# Serine-carboxyl peptidase (BCAM2478) in Burkholderia cenocepacia

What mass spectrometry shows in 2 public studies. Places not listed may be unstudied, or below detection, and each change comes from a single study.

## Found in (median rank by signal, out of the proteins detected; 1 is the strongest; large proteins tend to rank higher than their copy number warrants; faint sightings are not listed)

cultured cells; no. 440 of 2200 (2 studies, 310 to 560)

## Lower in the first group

pglL deletion vs wild type [Burkholderia cenocepacia K56-2 whole cells grown in LB]: 1.9x (n=5)
OGC deletion vs wild type [Burkholderia cenocepacia K56-2 whole cells grown in LB]: 2.2x (n=5)
pglL and OGC double deletion vs wild type [Burkholderia cenocepacia K56-2 whole cells grown in LB]: 2x (n=5)